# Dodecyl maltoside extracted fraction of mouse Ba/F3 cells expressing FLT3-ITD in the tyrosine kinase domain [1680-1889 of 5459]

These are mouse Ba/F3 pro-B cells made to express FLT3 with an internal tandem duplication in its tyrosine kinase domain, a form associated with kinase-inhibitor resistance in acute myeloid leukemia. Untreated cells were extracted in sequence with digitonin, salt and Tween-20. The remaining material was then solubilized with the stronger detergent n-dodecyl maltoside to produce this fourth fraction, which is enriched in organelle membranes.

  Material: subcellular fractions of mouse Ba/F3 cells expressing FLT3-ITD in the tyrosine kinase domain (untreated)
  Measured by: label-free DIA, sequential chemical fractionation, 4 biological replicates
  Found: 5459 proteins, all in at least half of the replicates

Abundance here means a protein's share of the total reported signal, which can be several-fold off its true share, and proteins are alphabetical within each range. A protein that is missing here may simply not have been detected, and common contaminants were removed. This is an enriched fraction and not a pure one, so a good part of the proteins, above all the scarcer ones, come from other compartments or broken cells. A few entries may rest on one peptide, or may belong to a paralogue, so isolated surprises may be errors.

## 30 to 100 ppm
  Abcb8, Mitochondrial potassium channel ATP-binding subunit [Q9CXJ4] [usual location: mitochondrion]
  Abcd1, ATP-binding cassette sub-family D member 1 [P48410] [usual location: peroxisome and mitochondrion]
  Abcf2, ATP-binding cassette sub-family F member 2 [Q99LE6]
  Abhd1, Protein ABHD1 [Q9QZC8] [usual location: membrane]
  Abhd16a, Phosphatidylserine lipase ABHD16A [Q9Z1Q2] [usual location: membrane]
  Acad10, Acyl-CoA dehydrogenase family member 10 [Q8K370]
  Actr3, Actin-related protein 3 [Q99JY9] [usual location: cytoplasm and cytoskeleton]
  Adck1, AarF domain-containing protein kinase 1 [Q9D0L4] [usual location: mitochondrion]
  Adgre1, Adhesion G protein-coupled receptor E1 [Q61549] [usual location: cell membrane]
  Ado, 2-aminoethanethiol dioxygenase [Q6PDY2]
  Adssl1
  Agpat2, 1-acyl-sn-glycerol-3-phosphate acyltransferase beta [Q8K3K7] [usual location: endoplasmic reticulum]
  Agpat5, 1-acyl-sn-glycerol-3-phosphate acyltransferase epsilon [Q9D1E8] [usual location: endoplasmic reticulum and nucleus]
  Aimp1, Aminoacyl tRNA synthase complex-interacting multifunctional protein 1 [P31230] [usual location: nucleus and cytoplasm]
  Alg8, Dolichyl pyrophosphate Glc1Man9GlcNAc2 alpha-1,3-glucosyltransferase [Q6P8H8] [usual location: endoplasmic reticulum]
  Ankle2, Ankyrin repeat and LEM domain-containing protein 2 [Q6P1H6] [usual location: endoplasmic reticulum]
  Anxa5, Annexin A5 [P48036]
  Anxa6, Annexin A6 [P14824] [usual location: cytoplasm and melanosome]
  Ap1b1, AP-1 complex subunit beta-1 [O35643] [usual location: cytoplasmic vesicle and clathrin-coated vesicle membrane]
  Ap1g1, AP-1 complex subunit gamma-1 [P22892] [usual location: Golgi and cytoplasmic vesicle]
  Ap1s1, AP-1 complex subunit sigma-1A [P61967] [usual location: Golgi and cytoplasmic vesicle membrane]
  Arl1, ADP-ribosylation factor-like protein 1 [P61211] [usual location: Golgi and membrane]
  Atp11c, Phospholipid-transporting ATPase 11C [Q9QZW0] [usual location: cell membrane and endoplasmic reticulum]
  Atp6v1d, V-type proton ATPase subunit D [P57746] [usual location: membrane and cytoplasmic vesicle]
  Atp6v1h, V-type proton ATPase subunit H [Q8BVE3] [usual location: cytoplasmic vesicle and clathrin-coated vesicle membrane]
  Atp9b, Probable phospholipid-transporting ATPase IIB [P98195] [usual location: Golgi]
  Bfar, Bifunctional apoptosis regulator [Q8R079] [usual location: endoplasmic reticulum]
  Brms1, Breast cancer metastasis-suppressor 1 homolog [Q99N20] [usual location: nucleus and cytoplasm]
  C1galt1, Glycoprotein-N-acetylgalactosamine 3-beta-galactosyltransferase 1 [Q9JJ06] [usual location: membrane]
  C1galt1c1, C1GALT1-specific chaperone 1 [Q9JMG2] [usual location: membrane]
  Capza2, F-actin-capping protein subunit alpha-2 [P47754]
  Ccny, Cyclin-Y [Q8BGU5] [usual location: cell membrane]
  Cct5, T-complex protein 1 subunit epsilon [P80316] [usual location: cytoplasm and cytoskeleton]
  Cd68, Macrosialin [P31996] [usual location: endosome membrane and lysosome]
  Cd84, SLAM family member 5 [Q18PI6] [usual location: cell membrane]
  Cmc1, COX assembly mitochondrial protein homolog [Q9CPZ8] [usual location: mitochondrion]
  Cmpk1, UMP-CMP kinase [Q9DBP5] [usual location: nucleus and cytoplasm]
  Cnpy3, Protein canopy homolog 3 [Q9DAU1] [usual location: endoplasmic reticulum]
  Coa7, Cytochrome c oxidase assembly factor 7 [Q921H9] [usual location: mitochondrion]
  Cstf2, Cleavage stimulation factor subunit 2 [Q8BIQ5] [usual location: nucleus]
  Ctdnep1, CTD nuclear envelope phosphatase 1 [Q3TP92] [usual location: endoplasmic reticulum and nucleus]
  Dap, Death-associated protein 1 [Q91XC8]
  Ddx1, ATP-dependent RNA helicase DDX1 [Q91VR5] [usual location: nucleus and cytoplasm]
  Ddx3x, ATP-dependent RNA helicase DDX3X [Q62167] [usual location: cell membrane and nucleus]
  Dhx15, ATP-dependent RNA helicase DHX15 [O35286] [usual location: nucleus and nucleolus]
  Dipk2a, Divergent protein kinase domain 2A [Q3USZ8] [usual location: Golgi and cytoplasmic vesicle]
  Dnaja1, DnaJ homolog subfamily A member 1 [P63037] [usual location: membrane and cytoplasm]
  Dnajc10, DnaJ homolog subfamily C member 10 [Q9DC23] [usual location: endoplasmic reticulum]
  Edc4, Enhancer of mRNA-decapping protein 4 [Q3UJB9] [usual location: cytoplasm and p-body]
  Eftud2, 116 kDa U5 small nuclear ribonucleoprotein component [O08810] [usual location: nucleus]
  Ei24, Etoposide-induced protein 2.4 [Q61070] [usual location: nucleus and cytoplasm]
  Eif2s1, Eukaryotic translation initiation factor 2 subunit 1 [Q6ZWX6] [usual location: cytoplasm and stress granule]
  Eif3b, Eukaryotic translation initiation factor 3 subunit B [Q8JZQ9] [usual location: cytoplasm and stress granule]
  Eif3d, Eukaryotic translation initiation factor 3 subunit D [O70194] [usual location: cytoplasm]
  Eif3e, Eukaryotic translation initiation factor 3 subunit E [P60229] [usual location: cytoplasm and nucleus]
  Eif3i, Eukaryotic translation initiation factor 3 subunit I [Q9QZD9] [usual location: cytoplasm]
  Eif4a3, Eukaryotic initiation factor 4A-III [Q91VC3] [usual location: nucleus and cytoplasm]
  Elmod2, ELMO domain-containing protein 2 [Q8BGF6]
  Elovl1, Very long chain fatty acid elongase 1 [Q9JLJ5] [usual location: endoplasmic reticulum]
  Emc10, ER membrane protein complex subunit 10 [Q3TAS6] [usual location: secreted and endoplasmic reticulum]
  Eno3, Beta-enolase [P21550] [usual location: cytoplasm]
  Extl2, Exostosin-like 2 [Q9ES89] [usual location: endoplasmic reticulum]
  FAM120A, Constitutive coactivator of PPAR-gamma-like protein 1 [Q6A0A9] [usual location: cytoplasm and cell membrane]
  Fam185a, Protein FAM185A [Q7TPD2]
  Fam20b, Glycosaminoglycan xylosylkinase [Q8VCS3] [usual location: Golgi]
  Far2, Fatty acyl-CoA reductase 2 [Q7TNT2] [usual location: peroxisome]
  Fasn, Fatty acid synthase [P19096] [usual location: cytoplasm and melanosome]
  Fastkd5, FAST kinase domain-containing protein 5, mitochondrial [Q7TMV3] [usual location: mitochondrion]
  Fbl, rRNA 2'-O-methyltransferase fibrillarin [P35550] [usual location: nucleus and nucleolus]
  Fkrp, Ribitol 5-phosphate transferase FKRP [Q8CG64] [usual location: Golgi and secreted]
  Fubp3
  Furin, Furin [P23188] [usual location: Golgi and cell membrane]
  Gar1, H/ACA ribonucleoprotein complex subunit 1 [Q9CY66] [usual location: nucleus and nucleolus]
  Gatb, Glutamyl-tRNA(Gln) amidotransferase subunit B, mitochondrial [Q99JT1] [usual location: mitochondrion]
  Gatc, Glutamyl-tRNA(Gln) amidotransferase subunit C, mitochondrial [Q8CBY0] [usual location: mitochondrion]
  Gbf1, Golgi-specific brefeldin A-resistance guanine nucleotide exchange factor 1 [Q6DFZ1] [usual location: Golgi and endoplasmic reticulum]
  Gdpd1, Lysophospholipase D GDPD1 [Q9CRY7] [usual location: cytoplasm and membrane]
  Gm2a, Ganglioside GM2 activator [Q60648] [usual location: lysosome]
  Gnl3, Guanine nucleotide-binding protein-like 3 [Q8CI11] [usual location: nucleus and nucleolus]
  Golga7, Golgin subfamily A member 7 [Q91W53] [usual location: Golgi]
  Golt1b, Vesicle transport protein GOT1B [Q9CR60] [usual location: Golgi]
  Gpr108, Protein GPR108 [Q91WD0] [usual location: Golgi]
  Gtpbp4, GTP-binding protein 4 [Q99ME9] [usual location: nucleus and nucleolus]
  Guf1, Translation factor Guf1, mitochondrial [Q8C3X4] [usual location: mitochondrion]
  Hdgf, Hepatoma-derived growth factor [P51859] [usual location: nucleus and cytoplasm]
  Hexb, Beta-hexosaminidase subunit beta [P20060] [usual location: lysosome and cytoplasmic vesicle]
  Hikeshi, Protein Hikeshi [Q9DD02] [usual location: cytoplasm and cytosol]
  Hint1, Adenosine 5'-monophosphoramidase HINT1 [P70349] [usual location: cytoplasm and nucleus]
  Hnrnpul1, Heterogeneous nuclear ribonucleoprotein U-like protein 1 [Q8VDM6] [usual location: nucleus]
  Iba57, Iron-sulfur cluster assembly factor IBA57, mitochondrial [Q8CAK1] [usual location: mitochondrion]
  Kpna3, Importin subunit alpha-4 [O35344] [usual location: cytoplasm and nucleus]
  Kras, GTPase KRas [P32883] [usual location: cell membrane and endomembrane system]
  Letmd1, LETM1 domain-containing protein 1 [Q924L1] [usual location: mitochondrion and nucleus]
  Litaf, Lipopolysaccharide-induced tumor necrosis factor-alpha factor homolog [Q9JLJ0] [usual location: cytoplasm and nucleus]
  Llph, Protein LLP homolog [Q9D945] [usual location: nucleus and nucleolus]
  Lrpap1, Alpha-2-macroglobulin receptor-associated protein [P55302] [usual location: rough endoplasmic reticulum lumen and endoplasmic reticulum]
  Lsm2, U6 snRNA-associated Sm-like protein LSm2 [O35900] [usual location: nucleus]
  Lsm3, U6 snRNA-associated Sm-like protein LSm3 [P62311] [usual location: nucleus]
  Mcm3, DNA replication licensing factor MCM3 [P25206] [usual location: nucleus and chromosome]
  Mcm4, DNA replication licensing factor MCM4 [P49717] [usual location: nucleus and chromosome]
  Mcm6, DNA replication licensing factor MCM6 [P97311] [usual location: nucleus and chromosome]
  Mgme1, Mitochondrial genome maintenance exonuclease 1 [Q9CXC3] [usual location: mitochondrion]
  Mgrn1, E3 ubiquitin-protein ligase MGRN1 [Q9D074] [usual location: early endosome and cytoplasm]
  Mrm1, rRNA methyltransferase 1, mitochondrial [Q99J25] [usual location: mitochondrion]
  Mrrf, Ribosome-recycling factor, mitochondrial [Q9D6S7] [usual location: mitochondrion]
  Msi2, RNA-binding protein Musashi homolog 2 [Q920Q6] [usual location: cytoplasm]
  Mt-Cyb, Cytochrome b [P00158] [usual location: mitochondrion]
  Mtfp1, Mitochondrial fission process protein 1 [Q9CRB8] [usual location: mitochondrion]
  Mtnd1, NADH-ubiquinone oxidoreductase chain 1 [P03888] [usual location: mitochondrion]
  Mtnd5, NADH-ubiquinone oxidoreductase chain 5 [P03921] [usual location: mitochondrion]
  Mydgf, Myeloid-derived growth factor [Q9CPT4] [usual location: secreted and endoplasmic reticulum]
  Ncbp2, Nuclear cap-binding protein subunit 2 [Q9CQ49] [usual location: nucleus and cytoplasm]
  Nhp2, H/ACA ribonucleoprotein complex subunit 2 [Q9CRB2] [usual location: nucleus and nucleolus]
  Nmd3, 60S ribosomal export protein NMD3 [Q99L48] [usual location: cytoplasm and nucleus]
  Notch2, Neurogenic locus notch homolog protein 2 [O35516] [usual location: cell membrane and nucleus]
  Nras, GTPase NRas [P08556] [usual location: cell membrane and Golgi]
  Nsun4
  Nudt2, Bis(5'-nucleosyl)-tetraphosphatase [asymmetrical] [P56380]
  Nup93, Nuclear pore complex protein Nup93 [Q8BJ71] [usual location: nucleus and nuclear pore complex]
  Ogfod3, 2-oxoglutarate and iron-dependent oxygenase domain-containing protein 3 [Q9D136] [usual location: membrane]
  Osbpl9, Oxysterol-binding protein-related protein 9 [A2A8Z1] [usual location: late endosome membrane and Golgi]
  Oxnad1, Oxidoreductase NAD-binding domain-containing protein 1 [Q8VE38]
  Paics, Bifunctional phosphoribosylaminoimidazole carboxylase/phosphoribosylaminoimidazole succinocarboxamide synthetase [Q9DCL9]
  Pcmt1, Protein-L-isoaspartate(D-aspartate) O-methyltransferase [P23506] [usual location: cytoplasm and cytosol]
  Pdcd10, Programmed cell death protein 10 [Q8VE70] [usual location: cytoplasm and Golgi]
  Pdf, Peptide deformylase, mitochondrial [S4R2K0] [usual location: mitochondrion]
  Pdss1, All trans-polyprenyl-diphosphate synthase PDSS1 [Q33DR2] [usual location: mitochondrion]
  Pfkp, ATP-dependent 6-phosphofructokinase, platelet type [Q9WUA3] [usual location: cytoplasm]
  Pgls, 6-phosphogluconolactonase [Q9CQ60] [usual location: cytoplasm]
  Pi4ka, Phosphatidylinositol 4-kinase alpha [E9Q3L2] [usual location: cytoplasm and cell membrane]
  Pigg
  Plaur, Urokinase plasminogen activator surface receptor [P35456] [usual location: cell membrane and secreted]
  Plod3, Multifunctional procollagen lysine hydroxylase and glycosyltransferase LH3 [Q9R0E1] [usual location: rough endoplasmic reticulum and endoplasmic reticulum]
  Pno1, RNA-binding protein PNO1 [Q9CPS7] [usual location: nucleus and nucleolus]
  Polrmt, DNA-directed RNA polymerase, mitochondrial [Q8BKF1] [usual location: mitochondrion]
  Ppp1ca, Serine/threonine-protein phosphatase PP1-alpha catalytic subunit [P62137] [usual location: cytoplasm and nucleus]
  Prg2, Bone marrow proteoglycan [Q61878] [usual location: secreted]
  Prkar2b, cAMP-dependent protein kinase type II-beta regulatory subunit [P31324] [usual location: cytoplasm and cell membrane]
  Prr11, Proline-rich protein 11 [Q8BHE0] [usual location: cytoplasm]
  Psma2, Proteasome subunit alpha type-2 [P49722] [usual location: cytoplasm and nucleus]
  Psmb6, Proteasome subunit beta type-6 [Q60692] [usual location: cytoplasm and nucleus]
  Psmb7, Proteasome subunit beta type-7 [P70195] [usual location: cytoplasm and nucleus]
  Psmd11, 26S proteasome non-ATPase regulatory subunit 11 [Q8BG32]
  Psmd2, 26S proteasome non-ATPase regulatory subunit 2 [Q8VDM4]
  Psmd4, 26S proteasome non-ATPase regulatory subunit 4 [O35226]
  Psmd7, 26S proteasome non-ATPase regulatory subunit 7 [P26516]
  Ptprcap, Protein tyrosine phosphatase receptor type C-associated protein [Q64697] [usual location: membrane]
  Ptprj, Receptor-type tyrosine-protein phosphatase eta [Q64455] [usual location: cell membrane and cell projection]
  Pum3, Pumilio homolog 3 [Q8BKS9] [usual location: nucleus and nucleolus]
  Pyroxd2, Pyridine nucleotide-disulfide oxidoreductase domain-containing protein 2 [Q3U4I7] [usual location: mitochondrion]
  Qki, KH domain-containing RNA-binding protein QKI [Q9QYS9] [usual location: cytoplasm and nucleus]
  Rab17, Ras-related protein Rab-17 [P35292] [usual location: recycling endosome membrane and melanosome]
  Rab29, Ras-related protein Rab-7L1 [Q91YQ1] [usual location: cell membrane and cytoplasm]
  Rab9a, Ras-related protein Rab-9A [Q9R0M6] [usual location: cell membrane and endoplasmic reticulum]
  Rac1, Ras-related C3 botulinum toxin substrate 1 [P63001] [usual location: cell membrane and melanosome]
  Ranbp1, Ran-specific GTPase-activating protein [P34022]
  Rbbp4, Histone-binding protein RBBP4 [Q60972] [usual location: nucleus and chromosome]
  Rcc1l, RCC1-like G exchanging factor-like protein [Q9CYF5] [usual location: mitochondrion]
  Rev1, DNA repair protein REV1 [Q920Q2] [usual location: nucleus]
  Rft1, Man(5)GlcNAc(2)-PP-dolichol translocation protein RFT1 [Q8C3B8] [usual location: endoplasmic reticulum]
  Rras, Ras-related protein R-Ras [P10833] [usual location: cell membrane]
  Ruvbl1, RuvB-like 1 [P60122] [usual location: nucleus and nucleoplasm]
  Ruvbl2, RuvB-like 2 [Q9WTM5] [usual location: nucleus and nucleoplasm]
  Safb, Scaffold attachment factor B1 [D3YXK2] [usual location: nucleus]
  Sap18, Histone deacetylase complex subunit SAP18 [O55128] [usual location: nucleus and cytoplasm]
  Selenoi, Ethanolaminephosphotransferase 1 [Q80TA1] [usual location: endoplasmic reticulum]
  Sft2d3, Vesicle transport protein SFT2C [Q9CSV6] [usual location: membrane]
  Slc1a4, Neutral amino acid transporter A [O35874] [usual location: membrane and melanosome]
  Slc30a1, Proton-coupled zinc antiporter SLC30A1 [Q60738] [usual location: cell membrane and basolateral cell membrane]
  Slc37a4
  Slc6a6, Sodium- and chloride-dependent taurine transporter [O35316] [usual location: cell membrane]
  Slc9a8, Sodium/hydrogen exchanger 8 [Q8R4D1] [usual location: Golgi and endosome]
  Smim12, Small integral membrane protein 12 [Q78RX3] [usual location: membrane]
  Smim26
  Snrpb2, U2 small nuclear ribonucleoprotein B'' [Q9CQI7] [usual location: nucleus]
  Snrpc, U1 small nuclear ribonucleoprotein C [Q62241] [usual location: nucleus]
  Sort1, Sortilin [Q6PHU5] [usual location: Golgi and endosome membrane]
  Spg21, Maspardin [Q9CQC8] [usual location: cytoplasm]
  Spns1, Protein spinster homolog 1 [Q8R0G7] [usual location: lysosome]
  Srrt, Serrate RNA effector molecule homolog [Q99MR6] [usual location: nucleus and nucleoplasm]
  Stim2, Stromal interaction molecule 2 [P83093] [usual location: endoplasmic reticulum]
  Stx16, Syntaxin-16 [Q8BVI5] [usual location: Golgi]
  Sumf2, Inactive C-alpha-formylglycine-generating enzyme 2 [Q8BPG6] [usual location: endoplasmic reticulum]
  Tbc1d20, TBC1 domain family member 20 [Q9D9I4] [usual location: membrane]
  Tdrd7, Tudor domain-containing protein 7 [Q8K1H1] [usual location: cytoplasm]
  Timm17a, Mitochondrial import inner membrane translocase subunit Tim17-A [Q9Z0V8] [usual location: mitochondrion]
  Tkt, Transketolase [P40142]
  Tm6sf1, Transmembrane 6 superfamily member 1 [P58749] [usual location: lysosome]
  Tmem258, Dolichyl-diphosphooligosaccharide--protein glycosyltransferase subunit TMEM258 [P61166] [usual location: membrane and endoplasmic reticulum]
  Tmem9b, Transmembrane protein 9B [Q9JJR8] [usual location: lysosome and early endosome membrane]
  Tmub1, Transmembrane and ubiquitin-like domain-containing protein 1 [Q9JMG3] [usual location: membrane and postsynaptic cell membrane]
  Tnfrsf26, Tumor necrosis factor receptor superfamily member 26 [P83626] [usual location: membrane]
  Tra2a, Transformer-2 protein homolog alpha [Q6PFR5] [usual location: nucleus]
  Tram1, Translocating chain-associated membrane protein 1 [Q91V04] [usual location: endoplasmic reticulum]
  Ttc1, Tetratricopeptide repeat protein 1 [Q91Z38]
  Tubb4b, Tubulin beta-4B chain [P68372] [usual location: cytoplasm and cytoskeleton]
  Uba1, Ubiquitin-like modifier-activating enzyme 1 [Q02053] [usual location: cytoplasm and mitochondrion]
  Ube2l3, Ubiquitin-conjugating enzyme E2 L3 [P68037] [usual location: nucleus and cytoplasm]
  Ubqln4, Ubiquilin-4 [Q99NB8] [usual location: nucleus and cytoplasm]
  Use1, Vesicle transport protein USE1 [Q9CQ56] [usual location: endoplasmic reticulum]
  Usp19, Ubiquitin carboxyl-terminal hydrolase 19 [Q3UJD6] [usual location: endoplasmic reticulum]
  Uxs1, UDP-glucuronic acid decarboxylase 1 [Q91XL3] [usual location: Golgi]
  Vamp2, Vesicle-associated membrane protein 2 [P63044] [usual location: cytoplasmic vesicle and secretory vesicle]
  Vrk2, Serine/threonine-protein kinase VRK2 [Q8BN21] [usual location: cytoplasm and endoplasmic reticulum]
  Wdr1, WD repeat-containing protein 1 [O88342] [usual location: cytoplasm and cytoskeleton]
  Xxylt1, Xyloside xylosyltransferase 1 [Q3U4G3] [usual location: endoplasmic reticulum]
  Ywhab, 14-3-3 protein beta/alpha [Q9CQV8] [usual location: cytoplasm and melanosome]
  Zdhhc17, Palmitoyltransferase ZDHHC17 [Q80TN5] [usual location: Golgi and cytoplasmic vesicle membrane]
  Zfyve27, Protrudin [Q3TXX3] [usual location: recycling endosome membrane and endoplasmic reticulum]
  Znf622, Cytoplasmic 60S subunit biogenesis factor ZNF622 [Q91VY9] [usual location: cytoplasm and nucleus]